Programmed cell death 1 ligand 2 (PDCD1LG2) in Homo sapiens

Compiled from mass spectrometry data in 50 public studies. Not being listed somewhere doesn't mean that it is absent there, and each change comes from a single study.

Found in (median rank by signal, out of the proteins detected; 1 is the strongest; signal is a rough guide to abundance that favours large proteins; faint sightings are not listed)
urine [#390 of 1500 (9 studies, middle half 360 to 420)]
IMR-90 cells [#980 of 7500 (1 study)]
mature monocyte-derived dendritic cells [#1500 of 3800 (1 study)]
metastatic pancreatic ductal adenocarcinoma tumor [#2200 of 7000 (1 study)]
mature monocyte-derived dendritic cells (Homo sapiens with human herpesvirus 2) [#1700 of 3800 (1 study)]
monocyte-derived mature dendritic cells [#1700 of 3900 (1 study)]
mature monocyte-derived dendritic cells (Homo sapiens with human herpesvirus 1) [#1900 of 3800 (1 study)]
monocyte-derived mature dendritic cells (Homo sapiens with Human alphaherpesvirus 1) [#2000 of 3900 (1 study)]
monocyte-derived mature dendritic cells (Homo sapiens with Human alphaherpesvirus 2) [#2100 of 3900 (1 study)]
dermal fibroblasts [#3000 of 5800 (3 studies, 1900 to 3900)]
monocyte-derived macrophages [#2800 of 5000 (2 studies, 2500 to 3100)]
fibroblasts (Homo sapiens with Human betaherpesvirus 5) [#3300 of 6900 (1 study)]
fibroblasts [#3700 of 7000 (4 studies, 1600 to 4900)]
astrocytes [#3500 of 5600 (1 study)]
cholangiocytes [#4100 of 7500 (1 study)]
iPSC-derived endothelial cells [#4100 of 6700 (1 study)]
HFFF2 cells [#4100 of 6700 (1 study)]
astrocytes (Homo sapiens with Severe acute respiratory syndrome coronavirus 2) [#3900 of 5600 (1 study)]
hepatic stellate cells [#4300 of 6400 (1 study)]
fibroblasts (Homo sapiens with Murine respirovirus) [#4900 of 7300 (1 study)]

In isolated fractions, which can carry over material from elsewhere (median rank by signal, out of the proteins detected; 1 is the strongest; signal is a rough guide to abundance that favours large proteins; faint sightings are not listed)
N/TERT keratinocytes, cell surface [#420 of 2800 (1 study)]
MRC-5 cells, membranes [#460 of 2800 (1 study)]
pancreatic stellate cells, cell surface [#430 of 1800 (1 study)]
urine, extracellular vesicles [#500 of 1700 (3 studies, 160 to 590)]
IMR-90 cells, soluble fraction [#1700 of 7100 (1 study)]
IMR-90 cells, insoluble fraction [#2100 of 7300 (1 study)]

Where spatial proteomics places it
plasma membrane [fibroblasts]

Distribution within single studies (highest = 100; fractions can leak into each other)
BT-20 cells 100, HCC38 cells 78, SUM149PT cells 30, HCC1419 cells 11, down to CAL-51 cells 7
SNU-387 cells 100, PH5CH hepatocytes 13
SNU-387 cells 100, PH5CM-LTb1 cells 19, PH5CH cells 13
GIN28 cells membranes 100, GIN31 cells membranes 53, astrocytes membranes 29, GIN8 cells membranes 16

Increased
LPS (24 h) vs untreated — differentiated polarized monolayers of human ARPE-19 cells — 1.7× (n=3)
interferon gamma vs untreated — cultured human brain endothelial cells — 4.9× (n=3)
interferon gamma vs untreated — cultured human cardiac endothelial cells — 4.6× (n=3)
1% O2 vs 20% O2 for 7 days — primary human coronary artery endothelial cells cultured for 7 days — 2.5× (n=5)
narciclasine (24 h) vs DMSO — human HMC3 microglial cells — 1.5× (n=3)
Torin2 (24 h) vs DMSO — human HMC3 microglial cells — 1.8× (n=3)
15 h (M/early G1) vs 0 h after release from palbociclib arrest — human hTERT-RPE-1 cells synchronised with palbociclib — 1.3× (n=2)
iPSC-derived endothelial cells (day 21) vs undifferentiated iPSCs — human iPSC-derived endothelial cells vs human induced pluripotent stem cells — quantified only in iEC (n=3)
passage 0 vs day 17 of differentiation — human induced pluripotent stem cells differentiated into keratinocytes in culture — quantified only in Passage 0 (n=5)
interferon gamma vs untreated — cultured human lung endothelial cells — 4.9× (n=3)
10 µM TBBPA vs DMSO (8 days) — in vitro differentiated human SGBS adipocytes — 2.7× (n=4)
10 µM TCBPA vs DMSO (8 days) — in vitro differentiated human SGBS adipocytes — 2.7× (n=4)
aging vs control — human WI-38 fibroblast cells — 2×

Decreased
ITM2B knockdown vs control — migrasomes purified from human 786-O renal carcinoma cells — 2.8× (n=3)
Inflachromene (5 days) vs untreated — proliferative early-passage human IMR90 lung fibroblasts — 1.7× (n=3)
hydrogen peroxide (2 h, lysed 24 h later) vs untreated — proliferative early-passage human IMR90 lung fibroblasts — 1.9× (n=3)
iPSC 201B7 vs parental dermal fibroblasts — human induced pluripotent stem cells 201B7 vs human dermal fibroblasts HDF1388 in culture — quantified only in Fibroblasts (n=3)
metformin vs no metformin, both with IFN-gamma — human monocyte-derived macrophages — 1.7× (n=8)
CKD stage 3 vs healthy controls — urine of adult people — 3.9× (n=6)
CKD stage 5 vs healthy controls — urine of adult people — 9.3× (n=6)
CKD stage 5 vs CKD stage 1 — urine of adult people — 4.7× (n=9)
recipients 4 weeks after transplantation vs donors before transplantation — urine of people in living kidney transplantation — 3.4× (n=23)

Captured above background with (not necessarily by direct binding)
anti-PD-L1 proximity biotinylation pull-down vs IgG1 isotype control — streptavidin pull-downs of surface proximity-biotinylated proteins from human BLM melanoma cells — 5.1× (n=3)

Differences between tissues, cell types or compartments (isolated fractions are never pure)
HBMEC/ciB vs hCMEC/D3 plasma membrane — Homo sapiens plasma membrane — 2.3× lower (n=3)
immortalized HCMEC/D3 cells vs primary HBMVEC — Homo sapiens — 1.8× higher (n=3)